**CCM2L (Cerebral cavernous malformations 2 protein-like), Homo sapiens**

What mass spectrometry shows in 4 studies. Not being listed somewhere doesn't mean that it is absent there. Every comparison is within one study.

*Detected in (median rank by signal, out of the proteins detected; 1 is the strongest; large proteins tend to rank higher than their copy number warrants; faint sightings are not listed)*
BeWo b30 cells; no. 1200 of 4000 (1 study)
lung endothelial cells; no. 4800 of 8500 (1 study)
HUVEC; no. 4800 of 8500 (1 study)
cardiac endothelial cells; no. 5100 of 8400 (1 study)
kidney endothelial cells; no. 5200 of 8500 (1 study)
brain endothelial cells; no. 5200 of 8500 (1 study)
liver endothelial cells; no. 5300 of 8400 (1 study)
PSN1 cells; no. 5600 of 8900 (1 study)
blood outgrowth endothelial cells; no. 5800 of 8300 (1 study)
aortic endothelial cells; no. 5900 of 8600 (1 study)

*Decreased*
iPSC 201B7 vs parental dermal fibroblasts, in human induced pluripotent stem cells 201B7 vs human dermal fibroblasts HDF1388 in culture: quantified only in Fibroblasts (n=3)